**PE 20:1_18:1**

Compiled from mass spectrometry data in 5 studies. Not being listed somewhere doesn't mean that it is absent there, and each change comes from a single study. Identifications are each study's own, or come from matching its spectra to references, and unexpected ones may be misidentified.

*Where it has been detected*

• skeletal muscle (Danio rerio) | 1 study
• U2OS cells (Homo sapiens) | 1 study
• RCC4 cells (Homo sapiens) | 1 study
• liver (Mus musculus) | 1 study
• bone marrow-derived macrophages (Mus musculus) | 1 study

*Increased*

• LPS plus IFNγ vs untreated [bone marrow-derived macrophages from mice]: 10-fold (n=4)

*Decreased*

• hippuric acid pre-treatment vs none, both stimulated with LPS plus IFNγ [bone marrow-derived macrophages from mice]: 1.6-fold (n=4)